ADF3 (Actin-depolymerizing factor 3) in Arabidopsis thaliana [Q9ZSK4]

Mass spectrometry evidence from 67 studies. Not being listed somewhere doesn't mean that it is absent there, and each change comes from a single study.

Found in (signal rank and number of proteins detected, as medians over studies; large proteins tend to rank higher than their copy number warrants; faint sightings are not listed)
- seed  #280 of 7800 (1 study)
- rosette  #230 of 2500 (5 studies, 100 to 650)
- dry seed  #390 of 2800 (1 study)
- cell suspension culture  #600 of 4800 (1 study)
- root  #650 of 4800 (7 studies, 200 to 1500)
- shoot  #630 of 4400 (5 studies, 310 to 1600)
- cultured cells  #580 of 3500 (3 studies, 510 to 670)
- seedling  #650 of 3800 (19 studies, middle half 490 to 1200)
- leaf  #540 of 2500 (15 studies, middle half 310 to 710)
- seedling (Arabidopsis thaliana with Actinacidiphila cocklensis)  #580 of 2400 (1 study)
- whole plant  #810 of 4600 (5 studies, 350 to 1900)
- seedling (Arabidopsis thaliana with Actinacidiphila bryophytorum)  #630 of 2400 (1 study)
- mature pollen  #1000 of 3700 (1 study)
- leaf epidermis  #1000 of 3700 (1 study)
- leaf epidermis (Arabidopsis thaliana with Fusarium graminearum)  #1400 of 3600 (1 study)

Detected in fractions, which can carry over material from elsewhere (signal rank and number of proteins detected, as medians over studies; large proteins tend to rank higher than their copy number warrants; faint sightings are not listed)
- cell suspension culture, soluble fraction  #140 of 6000 (1 study)
- seed, monosomes  #290 of 6300 (1 study)
- hypocotyl, cytosol  #210 of 2900 (1 study)
- hypocotyl, membranes  #130 of 910 (1 study)
- seed, polysomes  #800 of 5300 (1 study)
- leaf, membranes  #670 of 2600 (1 study)
- root, plasma membrane  #1300 of 4800 (1 study)

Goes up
- cold (5 °C, 7 days) in the dark vs 20 °C at standard light, both with dexamethasone, in leaves of hydroponically grown Arabidopsis thaliana plants carrying dexamethasone-inducible HvCKX2 (DEX:CKX): 1.6×
- cold (5 °C, 7 days) in the dark vs 20 °C at standard light, both with dexamethasone, in leaves of hydroponically grown Arabidopsis thaliana plants carrying dexamethasone-inducible Agrobacterium ipt (DEX:IPT): 1.6×
- Cvi-0 vs Col-0, imbibed seeds, monosomal fraction, in seeds of Arabidopsis thaliana accession Cvi-0 vs seeds of Arabidopsis thaliana accession Col-0: 1.8× (n=3)
- 150 mM NaCl for 2 days vs untreated, in Col-0, in seedlings of Arabidopsis thaliana Col-0: 1.6× (n=3)

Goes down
- hypk-1 mutant vs wild type, in leaves of Arabidopsis thaliana plants: 2.3× (n=3)
- hypk-3 mutant vs wild type, in leaves of Arabidopsis thaliana plants: 2.2× (n=3)

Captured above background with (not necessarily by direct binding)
- SPL-GFP anti-GFP pull-down vs input, in anti-GFP pull-downs from nuclear extracts of induced inflorescences of Arabidopsis thaliana pSPL:SPL-GFP pAP1:AP1-GR ap1 cal plants at 9 days after induction vs nuclear extracts of induced inflorescences of Arabidopsis thaliana pSPL:SPL-GFP pAP1:AP1-GR ap1 cal plants at 9 days after induction: 10× (n=4)
- FLAG-tagged wild-type HSP70-1 pull-down vs untagged control, in anti-FLAG pull-downs from roots of Arabidopsis thaliana fei1fei2 seedlings: 3.3× (n=6)
- TurboID-ROP6 pull-down vs TurboID-YFP alone, both IAA-treated, in streptavidin pull-downs from 7-day-old Arabidopsis thaliana seedlings expressing TurboID-Venus-ROP6 vs streptavidin pull-downs from 7-day-old Arabidopsis thaliana seedlings expressing TurboID-YFP: 4.1× (n=3)